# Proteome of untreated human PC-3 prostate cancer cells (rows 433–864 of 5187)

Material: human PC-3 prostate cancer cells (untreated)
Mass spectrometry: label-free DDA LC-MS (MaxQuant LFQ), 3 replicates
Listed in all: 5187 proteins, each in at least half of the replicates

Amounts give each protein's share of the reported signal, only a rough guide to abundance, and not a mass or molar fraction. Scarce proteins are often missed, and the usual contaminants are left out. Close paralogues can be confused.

HNRNPUL2 (Heterogeneous nuclear ribonucleoprotein U-like protein 2) [0.04%]
RPS27 (Small ribosomal subunit protein eS27) [0.039%]
PRDX4 (Peroxiredoxin-4) [0.039%]
KIF5B (Kinesin-1 heavy chain) [0.039%]
SSRP1 (FACT complex subunit SSRP1) [0.039%]
RPL19 (Large ribosomal subunit protein eL19) [0.039%]
ITGA2 (Integrin alpha-2) [0.039%]
DHX15 (ATP-dependent RNA helicase DHX15) [0.039%]
SOD2 (Superoxide dismutase [Mn], mitochondrial) [0.039%]
ELAVL1 (ELAV-like protein 1) [0.039%]
RPS24 (Small ribosomal subunit protein eS24) [0.039%]
SUPT16H (FACT complex subunit SPT16) [0.039%]
RPS5 (Small ribosomal subunit protein uS7) [0.039%]
EIF4G2 (Eukaryotic translation initiation factor 4 gamma 2) [0.039%]
AIFM1 (Apoptosis-inducing factor 1, mitochondrial) [0.039%]
P4HA1 (Prolyl 4-hydroxylase subunit alpha-1) [0.038%]
HSD17B10 (3-hydroxyacyl-CoA dehydrogenase type-2) [0.038%]
ARF5 (ADP-ribosylation factor 5) [0.038%]
ERO1A (ERO1-like protein alpha) [0.038%]
HDGF (Hepatoma-derived growth factor) [0.038%]
NCEH1 (Neutral cholesterol ester hydrolase 1) [0.038%]
RSL1D1 (Ribosomal L1 domain-containing protein 1) [0.038%]
MYBBP1A (Myb-binding protein 1A) [0.038%]
PSMC4 (26S proteasome regulatory subunit 6B) [0.038%]
RPL27A (Large ribosomal subunit protein uL15) [0.038%]
PSMA5 (Proteasome subunit alpha type-5) [0.038%]
EPB41L3 (Band 4.1-like protein 3) [0.038%]
PSME2 (Proteasome activator complex subunit 2) [0.037%]
PSMC6 (26S proteasome regulatory subunit 10B) [0.037%]
CTSD (Cathepsin D) [0.037%]
TOP1 (DNA topoisomerase 1) [0.037%]
GMPS (GMP synthase [glutamine-hydrolyzing]) [0.037%]
PSMC3 (26S proteasome regulatory subunit 6A) [0.037%]
RPS26/RPS26P11 (Small ribosomal subunit protein eS26) [0.037%]
ARF4 (ADP-ribosylation factor 4) [0.037%]
RPLP1 (Large ribosomal subunit protein P1) [0.037%]
ARHGDIA (Rho GDP-dissociation inhibitor 1) [0.037%]
ASNS (Asparagine synthetase [glutamine-hydrolyzing]) [0.037%]
MANF (Mesencephalic astrocyte-derived neurotrophic factor) [0.037%]
OTUB1 (Ubiquitin thioesterase OTUB1) [0.037%]
ATP5F1C (ATP synthase F(1) complex subunit gamma, mitochondrial) [0.036%]
APMAP (Adipocyte plasma membrane-associated protein) [0.036%]
EIF3C/EIF3CL (Eukaryotic translation initiation factor 3 subunit C) [0.036%]
UBE2N/UBE2NL (Ubiquitin-conjugating enzyme E2 N) [0.036%]
SARS1 (Serine--tRNA ligase, cytoplasmic) [0.036%]
RAB7A (Ras-related protein Rab-7a) [0.036%]
HPRT1 (Hypoxanthine-guanine phosphoribosyltransferase) [0.036%]
PDLIM1 (PDZ and LIM domain protein 1) [0.036%]
CUL2 (Cullin-2) [0.036%]
SRP68 (Signal recognition particle subunit SRP68) [0.036%]
FTH1 (Ferritin heavy chain) [0.036%]
NOP58 (Nucleolar protein 58) [0.035%]
SRSF3 (Serine/arginine-rich splicing factor 3) [0.035%]
SCP2 (Sterol carrier protein 2) [0.035%]
PFKP (ATP-dependent 6-phosphofructokinase, platelet type) [0.035%]
PXN (Paxillin) [0.035%]
SF3A1 (Splicing factor 3A subunit 1) [0.035%]
RPL38 (Large ribosomal subunit protein eL38) [0.035%]
SFN (14-3-3 protein sigma) [0.035%]
PSMC5 (26S proteasome regulatory subunit 8) [0.035%]
ALDH9A1 (4-trimethylaminobutyraldehyde dehydrogenase) [0.035%]
EEA1 (Early endosome antigen 1) [0.034%]
SERPINB6 (Serpin B6) [0.034%]
CAT (Catalase) [0.034%]
DPYSL2 (Dihydropyrimidinase-related protein 2) [0.034%]
TIMM44 (Mitochondrial import inner membrane translocase subunit TIM44) [0.034%]
EIF2S2 (Eukaryotic translation initiation factor 2 subunit 2) [0.034%]
RPS17 (Small ribosomal subunit protein eS17) [0.034%]
FARSB (Phenylalanine--tRNA ligase beta subunit) [0.034%]
PSMB5 (Proteasome subunit beta type-5) [0.034%]
ARF1/ARF3 (ADP-ribosylation factor 1) [0.034%]
PSMB1 (Proteasome subunit beta type-1) [0.034%]
MTDH (Protein LYRIC) [0.034%]
VPS35 (Vacuolar protein sorting-associated protein 35) [0.033%]
GFPT1 (Glutamine--fructose-6-phosphate aminotransferase [isomerizing] 1) [0.033%]
PRKAR1A (cAMP-dependent protein kinase type I-alpha regulatory subunit) [0.033%]
CAPZA1 (F-actin-capping protein subunit alpha-1) [0.033%]
RPL28 (Large ribosomal subunit protein eL28) [0.033%]
NSUN2 (RNA cytosine C(5)-methyltransferase NSUN2) [0.033%]
GBE1 (1,4-alpha-glucan-branching enzyme) [0.033%]
USO1 (General vesicular transport factor p115) [0.033%]
LASP1 (LIM and SH3 domain protein 1) [0.033%]
EPHX1 (Epoxide hydrolase 1) [0.033%]
USP5 (Ubiquitin carboxyl-terminal hydrolase 5) [0.033%]
PAK2 (Serine/threonine-protein kinase PAK 2) [0.033%]
TWF2 (Twinfilin-2) [0.033%]
LRRC47 (Leucine-rich repeat-containing protein 47) [0.033%]
TPR (Nucleoprotein TPR) [0.033%]
CHD4 (Chromodomain-helicase-DNA-binding protein 4) [0.032%]
CPNE3 (Copine-3) [0.032%]
MACROH2A1 (Core histone macro-H2A.1) [0.032%]
TNPO1 (Transportin-1) [0.032%]
TRIM25 (E3 ubiquitin/ISG15 ligase TRIM25) [0.032%]
RPS12 (Small ribosomal subunit protein eS12) [0.032%]
COX4I1 (Cytochrome c oxidase subunit 4 isoform 1, mitochondrial) [0.032%]
MACF1 (Microtubule-actin cross-linking factor 1, isoforms 1/2/3/4/5) [0.032%]
IGF2BP2 (Insulin-like growth factor 2 mRNA-binding protein 2) [0.032%]
IPO9 (Importin-9) [0.032%]
PSMD13 (26S proteasome non-ATPase regulatory subunit 13) [0.032%]
CLIC4 (Chloride intracellular channel protein 4) [0.032%]
SEC31A (Protein transport protein Sec31A) [0.032%]
UBA6 (Ubiquitin-like modifier-activating enzyme 6) [0.032%]
GLUD1 (Glutamate dehydrogenase 1, mitochondrial) [0.032%]
SQOR (Sulfide:quinone oxidoreductase, mitochondrial) [0.031%]
ABCE1 (ATP-binding cassette sub-family E member 1) [0.031%]
CCDC47 (PAT complex subunit CCDC47) [0.031%]
PSMB2 (Proteasome subunit beta type-2) [0.031%]
RBM14 (RNA-binding protein 14) [0.031%]
SEPTIN2 (Septin-2) [0.031%]
PSMA6 (Proteasome subunit alpha type-6) [0.031%]
SDHA (Succinate dehydrogenase [ubiquinone] flavoprotein subunit, mitochondrial) [0.031%]
RPL29 (Large ribosomal subunit protein eL29) [0.031%]
ISG15 (Ubiquitin-like protein ISG15) [0.031%]
RPS15 (Small ribosomal subunit protein uS19) [0.031%]
GET3 (ATPase GET3) [0.031%]
EIF4B (Eukaryotic translation initiation factor 4B) [0.031%]
SOD1 (Superoxide dismutase [Cu-Zn]) [0.031%]
RPL34 (Large ribosomal subunit protein eL34) [0.031%]
GNAI2 (Guanine nucleotide-binding protein G(i) subunit alpha-2) [0.031%]
RPL35A (Large ribosomal subunit protein eL33) [0.031%]
AHSA1 (Activator of 90 kDa heat shock protein ATPase homolog 1) [0.03%]
RAB10 (Ras-related protein Rab-10) [0.03%]
RANGAP1 (Ran GTPase-activating protein 1) [0.03%]
PDHB (Pyruvate dehydrogenase E1 component subunit beta, mitochondrial) [0.03%]
TXN (Thioredoxin) [0.03%]
PSMD1 (26S proteasome non-ATPase regulatory subunit 1) [0.03%]
UGGT1 (UDP-glucose:glycoprotein glucosyltransferase 1) [0.03%]
RANBP2 (E3 SUMO-protein ligase RanBP2) [0.03%]
PTMA (Prothymosin alpha) [0.03%]
EIF3E (Eukaryotic translation initiation factor 3 subunit E) [0.03%]
RPL18A (Large ribosomal subunit protein eL20) [0.029%]
RPS28 (Small ribosomal subunit protein eS28) [0.029%]
VAT1 (Synaptic vesicle membrane protein VAT-1 homolog) [0.029%]
SNRPD3 (Small nuclear ribonucleoprotein Sm D3) [0.029%]
SRSF1 (Serine/arginine-rich splicing factor 1) [0.029%]
RPL32 (Large ribosomal subunit protein eL32) [0.029%]
STAT1 (Signal transducer and activator of transcription 1-alpha/beta) [0.029%]
RAB11B/RAB11A (Ras-related protein Rab-11B) [0.029%]
CARS1 (Cysteine--tRNA ligase, cytoplasmic) [0.029%]
APEH (Acylamino-acid-releasing enzyme) [0.029%]
DNM2 (Dynamin-2) [0.029%]
OPA1 (Dynamin-like GTPase OPA1, mitochondrial) [0.029%]
DTYMK (Thymidylate kinase) [0.029%]
DCTN1 (Dynactin subunit 1) [0.029%]
HSD17B12 (Very-long-chain 3-oxoacyl-CoA reductase) [0.029%]
TXNL1 (Thioredoxin-like protein 1) [0.029%]
ASPH (Aspartyl/asparaginyl beta-hydroxylase) [0.029%]
EIF3L (Eukaryotic translation initiation factor 3 subunit L) [0.028%]
DBN1 (Drebrin) [0.028%]
PPP1CA (Serine/threonine-protein phosphatase PP1-alpha catalytic subunit) [0.028%]
B4DLN1 (Mitochondrial dicarboxylate carrier) [0.028%]
IDH1 (Isocitrate dehydrogenase [NADP] cytoplasmic) [0.028%]
GSTO1 (Glutathione S-transferase omega-1) [0.028%]
CTNNB1 (Catenin beta-1) [0.028%]
RAD23B (UV excision repair protein RAD23 homolog B) [0.028%]
DKC1 (H/ACA ribonucleoprotein complex subunit DKC1) [0.028%]
FARSA (Phenylalanine--tRNA ligase alpha subunit) [0.028%]
TMED10 (Transmembrane emp24 domain-containing protein 10) [0.028%]
DLAT (Dihydrolipoyllysine-residue acetyltransferase component of pyruvate dehydrogenase complex, mitochondrial) [0.028%]
NUP93 (Nuclear pore complex protein Nup93) [0.028%]
LAP3 (Cytosol aminopeptidase) [0.028%]
PSMA3 (Proteasome subunit alpha type-3) [0.028%]
NACA (Nascent polypeptide-associated complex subunit alpha, muscle-specific form) [0.028%]
PRPF19 (Pre-mRNA-processing factor 19) [0.028%]
EFHD2 (EF-hand domain-containing protein D2) [0.028%]
GOT1 (Aspartate aminotransferase, cytoplasmic) [0.028%]
CTTN (Src substrate cortactin) [0.028%]
EIF5B (Eukaryotic translation initiation factor 5B) [0.027%]
FXR1 (RNA-binding protein FXR1) [0.027%]
PSMD6 (26S proteasome non-ATPase regulatory subunit 6) [0.027%]
AK2 (Adenylate kinase 2, mitochondrial) [0.027%]
S100A11 (Protein S100-A11) [0.027%]
UBR4 (E3 ubiquitin-protein ligase UBR4) [0.027%]
TJP1 (Tight junction protein 1) [0.027%]
CYRIB (CYFIP-related Rac1 interactor B) [0.027%]
PDHA1 (Pyruvate dehydrogenase E1 component subunit alpha, somatic form, mitochondrial) [0.027%]
SEPTIN7 (Septin-7) [0.027%]
TPT1 (Translationally-controlled tumor protein) [0.027%]
PCNA (Proliferating cell nuclear antigen) [0.027%]
RPS23 (Small ribosomal subunit protein uS12) [0.027%]
UBE2L3 (Ubiquitin-conjugating enzyme E2 L3) [0.027%]
VAPA (Vesicle-associated membrane protein-associated protein A) [0.027%]
TMX1 (Thioredoxin-related transmembrane protein 1) [0.027%]
NDRG1 (Protein NDRG1) [0.027%]
HSPB1 (Heat shock protein beta-1) [0.027%]
ACTR3 (Actin-related protein 3) [0.027%]
NAT10 (RNA cytidine acetyltransferase) [0.027%]
SNRPD2 (Small nuclear ribonucleoprotein Sm D2) [0.026%]
UQCRC2 (Cytochrome b-c1 complex subunit 2, mitochondrial) [0.026%]
NMT1 (Glycylpeptide N-tetradecanoyltransferase 1) [0.026%]
ANXA4 (Annexin A4) [0.026%]
ARPC4 (Actin-related protein 2/3 complex subunit 4) [0.026%]
ST13/ST13P5/ST13P4 (Hsc70-interacting protein) [0.026%]
GNB1 (Guanine nucleotide-binding protein G(I)/G(S)/G(T) subunit beta-1) [0.026%]
ETFB (Electron transfer flavoprotein subunit beta) [0.026%]
TOP2B (DNA topoisomerase 2-beta) [0.026%]
PUF60 (Poly(U)-binding-splicing factor PUF60) [0.026%]
EIF3I (Eukaryotic translation initiation factor 3 subunit I) [0.026%]
STT3A (Dolichyl-diphosphooligosaccharide--protein glycosyltransferase subunit STT3A) [0.026%]
SARNP (SAP domain-containing ribonucleoprotein) [0.026%]
ATP5PB (ATP synthase peripheral stalk subunit b, mitochondrial) [0.026%]
MAP1B (Microtubule-associated protein 1B) [0.026%]
TSN (Translin) [0.026%]
HSD17B4 (Peroxisomal multifunctional enzyme type 2) [0.026%]
SMC3 (Structural maintenance of chromosomes protein 3) [0.026%]
DNAJC9 (DnaJ homolog subfamily C member 9) [0.025%]
CNDP2 (Cytosolic non-specific dipeptidase) [0.025%]
LGALS3 (Galectin-3) [0.025%]
ATP5PD (ATP synthase peripheral stalk subunit d, mitochondrial) [0.025%]
SNRPN/SNRPB (Small nuclear ribonucleoprotein-associated protein N) [0.025%]
SUMO2 (Small ubiquitin-related modifier 2) [0.025%]
UTRN (Utrophin) [0.025%]
MYO1C (Unconventional myosin-Ic) [0.025%]
NASP (Nuclear autoantigenic sperm protein) [0.025%]
THRAP3 (Thyroid hormone receptor-associated protein 3) [0.025%]
PCMT1 (Protein-L-isoaspartate(D-aspartate) O-methyltransferase) [0.025%]
CAPZB (F-actin-capping protein subunit beta) [0.025%]
PGLS (6-phosphogluconolactonase) [0.025%]
STRAP (Serine-threonine kinase receptor-associated protein) [0.025%]
MRPL13 (Large ribosomal subunit protein uL13m) [0.025%]
AKR1A1 (Aldo-keto reductase family 1 member A1) [0.025%]
CNOT1 (CCR4-NOT transcription complex subunit 1) [0.025%]
UBE2I (SUMO-conjugating enzyme UBC9) [0.025%]
ATXN2L (Ataxin-2-like protein) [0.025%]
FHL1 (Four and a half LIM domains protein 1) [0.025%]
YWHAG (14-3-3 protein gamma) [0.025%]
WARS1 (Tryptophan--tRNA ligase, cytoplasmic) [0.024%]
ATL3 (Atlastin-3) [0.024%]
EMD (Emerin) [0.024%]
MCM7 (DNA replication licensing factor MCM7) [0.024%]
PNPT1 (Polyribonucleotide nucleotidyltransferase 1, mitochondrial) [0.024%]
RAC1 (Ras-related C3 botulinum toxin substrate 1) [0.024%]
CTNND1 (Catenin delta-1) [0.024%]
UGDH (UDP-glucose 6-dehydrogenase) [0.024%]
API5 (Apoptosis inhibitor 5) [0.024%]
UQCRC1 (Cytochrome b-c1 complex subunit 1, mitochondrial) [0.024%]
ERH (Enhancer of rudimentary homolog) [0.024%]
UGP2 (UTP--glucose-1-phosphate uridylyltransferase) [0.024%]
LMAN2 (Vesicular integral-membrane protein VIP36) [0.024%]
CAPG (Macrophage-capping protein) [0.024%]
ACTR2 (Actin-related protein 2) [0.024%]
UAP1 (UDP-N-acetylhexosamine pyrophosphorylase) [0.024%]
COPS4 (COP9 signalosome complex subunit 4) [0.024%]
UBE2V1 (Ubiquitin-conjugating enzyme E2 variant 1) [0.024%]
TRA2B (Transformer-2 protein homolog beta) [0.024%]
SNRNP70 (U1 small nuclear ribonucleoprotein 70 kDa) [0.024%]
GDI1 (Rab GDP dissociation inhibitor alpha) [0.024%]
FERMT2 (Fermitin family homolog 2) [0.024%]
NIN (Ninein) [0.024%]
GSPT1 (Eukaryotic peptide chain release factor GTP-binding subunit ERF3A) [0.024%]
ERP29 (Endoplasmic reticulum resident protein 29) [0.024%]
A0A1W2PNV4 (Actin-related protein 2/3 complex subunit 1A) [0.024%]
EIF3F (Eukaryotic translation initiation factor 3 subunit F) [0.024%]
U2AF2 (Splicing factor U2AF 65 kDa subunit) [0.024%]
ANP32A (Acidic leucine-rich nuclear phosphoprotein 32 family member A) [0.024%]
ACSL3 (Fatty acid CoA ligase Acsl3) [0.023%]
RALY (RNA-binding protein Raly) [0.023%]
PSMA4 (Proteasome subunit alpha type-4) [0.023%]
MYH10 (Myosin-10) [0.023%]
SEC23B (Protein transport protein Sec23B) [0.023%]
LTA4H (Leukotriene A-4 hydrolase) [0.023%]
PFKL (ATP-dependent 6-phosphofructokinase, liver type) [0.023%]
CPNE1 (Copine-1) [0.023%]
RNF213 (E3 ubiquitin-protein ligase RNF213) [0.023%]
ADAR (Double-stranded RNA-specific adenosine deaminase) [0.023%]
DHX30 (ATP-dependent RNA helicase DHX30) [0.023%]
ATP6V1A (V-type proton ATPase catalytic subunit A) [0.023%]
ETFA (Electron transfer flavoprotein subunit alpha, mitochondrial) [0.023%]
SRP14 (Signal recognition particle 14 kDa protein) [0.023%]
ECHS1 (Enoyl-CoA hydratase, mitochondrial) [0.023%]
PSMA2 (Proteasome subunit alpha type-2) [0.023%]
RPS29 (Small ribosomal subunit protein uS14) [0.023%]
C1QBP (Complement component 1 Q subcomponent-binding protein, mitochondrial) [0.023%]
DPP3 (Dipeptidyl peptidase 3) [0.023%]
NUTF2 (Nuclear transport factor 2) [0.023%]
DEK (Protein DEK) [0.022%]
ACO1 (Cytoplasmic aconitate hydratase) [0.022%]
TES (Testin) [0.022%]
PRRC2C (Protein PRRC2C) [0.022%]
SMARCA5 (SWI/SNF-related matrix-associated actin-dependent regulator of chromatin subfamily A member 5) [0.022%]
DDX6 (Probable ATP-dependent RNA helicase DDX6) [0.022%]
SRRM2 (Serine/arginine repetitive matrix protein 2) [0.022%]
SRSF7 (Serine/arginine-rich splicing factor 7) [0.022%]
NUDT21 (Cleavage and polyadenylation specificity factor subunit 5) [0.022%]
RBBP4 (Histone-binding protein RBBP4) [0.022%]
AP2M1 (AP-2 complex subunit mu) [0.022%]
LIMA1 (LIM domain and actin-binding protein 1) [0.022%]
DIABLO (Diablo IAP-binding mitochondrial protein) [0.022%]
RDX (Radixin) [0.022%]
SRM (Spermidine synthase) [0.022%]
PYCR1 (Pyrroline-5-carboxylate reductase 1, mitochondrial) [0.022%]
PRMT5 (Protein arginine N-methyltransferase 5) [0.022%]
GPD2 (Glycerol-3-phosphate dehydrogenase, mitochondrial) [0.022%]
SEC23A (Protein transport protein Sec23A) [0.022%]
EIF5 (Eukaryotic translation initiation factor 5) [0.022%]
PDLIM5 (PDZ and LIM domain protein 5) [0.022%]
PRKACA (cAMP-dependent protein kinase catalytic subunit alpha) [0.022%]
OGDH (2-oxoglutarate dehydrogenase complex component E1) [0.022%]
GTF2I (General transcription factor II-I) [0.022%]
NNT (NAD(P) transhydrogenase, mitochondrial) [0.022%]
CACYBP (Calcyclin-binding protein) [0.022%]
NUP210 (Nuclear pore membrane glycoprotein 210) [0.022%]
MCM6 (DNA replication licensing factor MCM6) [0.022%]
ETF1 (Eukaryotic peptide chain release factor subunit 1) [0.022%]
SMC1A (Structural maintenance of chromosomes protein 1A) [0.022%]
EHD4 (EH domain-containing protein 4) [0.022%]
MRTO4 (mRNA turnover protein 4 homolog) [0.021%]
MCM3 (DNA replication licensing factor MCM3) [0.021%]
S100A10 (Protein S100-A10) [0.021%]
ADH5 (Alcohol dehydrogenase class-3) [0.021%]
DLST (Dihydrolipoyllysine-residue succinyltransferase component of 2-oxoglutarate dehydrogenase complex, mitochondrial) [0.021%]
LRRFIP1 (Leucine-rich repeat flightless-interacting protein 1) [0.021%]
SNRPD1 (Small nuclear ribonucleoprotein Sm D1) [0.021%]
PBK (Lymphokine-activated killer T-cell-originated protein kinase) [0.021%]
GAA (Lysosomal alpha-glucosidase) [0.021%]
RNH1 (Ribonuclease inhibitor) [0.021%]
RBM25 (RNA-binding protein 25) [0.021%]
MCM5 (DNA replication licensing factor MCM5) [0.021%]
PITRM1 (Presequence protease, mitochondrial) [0.021%]
ALDH18A1 (Delta-1-pyrroline-5-carboxylate synthase) [0.021%]
ALYREF (THO complex subunit 4) [0.021%]
BZW1 (eIF5-mimic protein 2) [0.021%]
PSAP (Prosaposin) [0.021%]
MTCH2 (Mitochondrial carrier homolog 2) [0.021%]
PSIP1 (PC4 and SFRS1-interacting protein) [0.021%]
MCM4 (DNA replication licensing factor MCM4) [0.02%]
DIAPH1 (Protein diaphanous homolog 1) [0.02%]
MYDGF (Myeloid-derived growth factor) [0.02%]
RECQL (ATP-dependent DNA helicase Q1) [0.02%]
iRT-fusion-cRAP [0.02%]
SRI (Sorcin) [0.02%]
SEC61A1 (Protein transport protein Sec61 subunit alpha isoform 1) [0.02%]
PSMD12 (26S proteasome non-ATPase regulatory subunit 12) [0.02%]
XRN2 (5'-3' exoribonuclease 2) [0.02%]
HARS1 (Histidine--tRNA ligase, cytoplasmic) [0.02%]
RANBP1 (Ran-specific GTPase-activating protein) [0.02%]
GFUS (GDP-L-fucose synthase) [0.02%]
CUL4B (Cullin-4B) [0.02%]
EIF3D (Eukaryotic translation initiation factor 3 subunit D) [0.02%]
IPO4 (Importin-4) [0.02%]
EIF3G (Eukaryotic translation initiation factor 3 subunit G) [0.02%]
PSMD7 (26S proteasome non-ATPase regulatory subunit 7) [0.02%]
RCN1 (Reticulocalbin-1) [0.02%]
PDCD6 (Programmed cell death protein 6) [0.02%]
FAM162A (Protein FAM162A) [0.02%]
PSPC1 (Paraspeckle component 1) [0.02%]
SEPTIN11 (Septin-11) [0.02%]
MLEC (Malectin) [0.02%]
EIF2AK2 (Interferon-induced, double-stranded RNA-activated protein kinase) [0.02%]
TFG (Protein TFG) [0.02%]
TBCA (Tubulin-specific chaperone A) [0.02%]
S100A13 (Protein S100-A13) [0.02%]
EIF4A2 (Eukaryotic initiation factor 4A-II) [0.02%]
NAA15 (N-alpha-acetyltransferase 15, NatA auxiliary subunit) [0.02%]
CLIP1 (CAP-Gly domain-containing linker protein 1) [0.02%]
TARDBP (TAR DNA-binding protein 43) [0.019%]
SEC22B (Vesicle-trafficking protein SEC22b) [0.019%]
LETM1 (Mitochondrial proton/calcium exchanger protein) [0.019%]
AFG3L2 (Mitochondrial inner membrane m-AAA protease component AFG3L2) [0.019%]
CCAR2 (Cell cycle and apoptosis regulator protein 2) [0.019%]
PABPC4 (Polyadenylate-binding protein 4) [0.019%]
BLVRB (Flavin reductase (NADPH)) [0.019%]
ARHGAP1 (Rho GTPase-activating protein 1) [0.019%]
HNRNPUL1 (Heterogeneous nuclear ribonucleoprotein U-like protein 1) [0.019%]
DSTN (Destrin) [0.019%]
DSP (Desmoplakin) [0.019%]
IDH3A (Isocitrate dehydrogenase [NAD] subunit alpha, mitochondrial) [0.019%]
TUBB6 (Tubulin beta-6 chain) [0.019%]
CDK1 (Cyclin-dependent kinase 1) [0.019%]
SBDS (Ribosome maturation protein SBDS) [0.019%]
FEN1 (Flap endonuclease 1) [0.019%]
PAFAH1B2 (Platelet-activating factor acetylhydrolase IB subunit alpha2) [0.019%]
MYO1B (Unconventional myosin-Ib) [0.019%]
NUP155 (Nuclear pore complex protein Nup155) [0.019%]
RCC1 (Regulator of chromosome condensation) [0.019%]
EIF6 (Eukaryotic translation initiation factor 6) [0.019%]
TCERG1 (Transcription elongation regulator 1) [0.019%]
DYNC1I2 (Cytoplasmic dynein 1 intermediate chain 2) [0.019%]
FLII (Protein flightless-1 homolog) [0.019%]
GSTK1 (Glutathione S-transferase kappa 1) [0.019%]
SRSF2 (Serine/arginine-rich splicing factor 2) [0.019%]
ENO2 (Gamma-enolase) [0.019%]
SUB1 (Activated RNA polymerase II transcriptional coactivator p15) [0.019%]
RTRAF (RNA transcription, translation and transport factor protein) [0.019%]
GRPEL1 (GrpE protein homolog 1, mitochondrial) [0.019%]
RAP1B/RAP1BL (Ras-related protein Rap-1b) [0.019%]
HNRNPA0 (Heterogeneous nuclear ribonucleoprotein A0) [0.019%]
GLOD4 (Glyoxalase domain-containing protein 4) [0.019%]
SSR4 (Translocon-associated protein subunit delta) [0.019%]
PCBD1 (Pterin-4-alpha-carbinolamine dehydratase) [0.019%]
ACOT9 (Acyl-coenzyme A thioesterase 9, mitochondrial) [0.019%]
SORD (Sorbitol dehydrogenase) [0.019%]
CMPK1 (UMP-CMP kinase) [0.018%]
NIPSNAP1 (Protein NipSnap homolog 1) [0.018%]
NDUFS1 (NADH-ubiquinone oxidoreductase 75 kDa subunit, mitochondrial) [0.018%]
ANP32B (Acidic leucine-rich nuclear phosphoprotein 32 family member B) [0.018%]
STXBP2 (Syntaxin-binding protein 2) [0.018%]
MAT2A (S-adenosylmethionine synthase isoform type-2) [0.018%]
MT-CO2 (Cytochrome c oxidase subunit 2) [0.018%]
FUBP1 (Far upstream element-binding protein 1) [0.018%]
SLIRP (SRA stem-loop-interacting RNA-binding protein, mitochondrial) [0.018%]
NIBAN2 (Protein Niban 2) [0.018%]
EIF2A (Eukaryotic translation initiation factor 2A) [0.018%]
PCK2 (Phosphoenolpyruvate carboxykinase [GTP], mitochondrial) [0.018%]
SF1 (Splicing factor 1) [0.018%]
RBM3 (RNA-binding protein 3) [0.018%]
DDX18 (ATP-dependent RNA helicase DDX18) [0.018%]
SRSF6 (Serine/arginine-rich splicing factor 6) [0.018%]
SCRIB (Protein scribble homolog) [0.018%]
PSMB4 (Proteasome subunit beta type-4) [0.018%]
ACIN1 (Apoptotic chromatin condensation inducer in the nucleus) [0.018%]
SDHB (Succinate dehydrogenase [ubiquinone] iron-sulfur subunit, mitochondrial) [0.018%]
MTA2 (Metastasis-associated protein MTA2) [0.018%]
ESD (S-formylglutathione hydrolase) [0.018%]
FABP5 (Fatty acid-binding protein 5) [0.018%]
UBE2M (NEDD8-conjugating enzyme Ubc12) [0.018%]
SNU13 (NHP2-like protein 1) [0.018%]
FUBP3 (Far upstream element-binding protein 3) [0.018%]
EMC1 (ER membrane protein complex subunit 1) [0.018%]
TECR (Very-long-chain enoyl-CoA reductase) [0.018%]
CD44 (CD44 antigen) [0.018%]
AIMP1 (Aminoacyl tRNA synthase complex-interacting multifunctional protein 1) [0.018%]
CTPS1 (CTP synthase 1) [0.018%]
PEPD (Xaa-Pro dipeptidase) [0.018%]
ZFR (Zinc finger RNA-binding protein) [0.018%]
HPCAL1 (Hippocalcin-like protein 1) [0.018%]
CKAP5 (Cytoskeleton-associated protein 5) [0.018%]
RPS6KA3 (Ribosomal protein S6 kinase alpha-3) [0.018%]
ITGA6 (Integrin alpha-6) [0.018%]
HEATR1 (HEAT repeat-containing protein 1) [0.018%]
ATP5MG (ATP synthase F(0) complex subunit g, mitochondrial) [0.017%]
MOGS (Mannosyl-oligosaccharide glucosidase) [0.017%]